ACAA2 – Acetyl-CoA acyltransferase 2 in Equus caballus [A0A3Q2HGP7]

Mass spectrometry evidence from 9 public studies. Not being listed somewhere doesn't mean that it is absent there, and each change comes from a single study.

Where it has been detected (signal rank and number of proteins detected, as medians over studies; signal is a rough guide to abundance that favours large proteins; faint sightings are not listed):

• left atrium — rank 37 of 3100 (3 studies, 32 to 83)
• right atrium — rank 68 of 3900 (2 studies, 34 to 100)
• left ventricle — rank 73 of 3600 (2 studies, 31 to 120)
• right ventricle — rank 100 of 4600 (1 study)
• dental pulp — rank 150 of 880 (1 study)
• articular cartilage — rank 470 of 3000 (1 study)
• sperm — rank 120 of 180 (1 study)
• myofibroblasts — rank 590 of 3200 (1 study)
• superficial digital flexor tendon — rank 810 of 4600 (1 study)
• deep digital flexor tendon — rank 820 of 3900 (1 study)
• common digital extensor tendon — rank 830 of 3800 (1 study)
• endometrium — rank 1000 of 2000 (1 study)